== Innexin-17 (inx-17), Caenorhabditis elegans ==

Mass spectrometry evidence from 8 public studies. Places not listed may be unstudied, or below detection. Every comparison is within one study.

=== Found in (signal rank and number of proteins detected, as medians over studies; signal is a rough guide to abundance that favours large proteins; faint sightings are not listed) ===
whole body | #2800 of 5300 (3 studies, 790 to 3000)
whole organism | #3000 of 5300 (1 study)
whole animal | #3600 of 6000 (1 study)
L4 larva | #3900 of 6000 (1 study)

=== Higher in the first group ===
daf-2(e1370) vs wild type, both at day 15 of adulthood — whole adult C. elegans worms — 2.2-fold (n=4)

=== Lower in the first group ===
cisplatin (300 ug/ml, 6 h) vs untreated — 1-day-old adult Caenorhabditis elegans wild-type worms — 1.3-fold (n=4)

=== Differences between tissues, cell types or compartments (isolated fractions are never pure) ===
gonad vs intestine, tissue pooled from five worms — Caenorhabditis elegans — quantified only in intestine, 5 worms (n=4)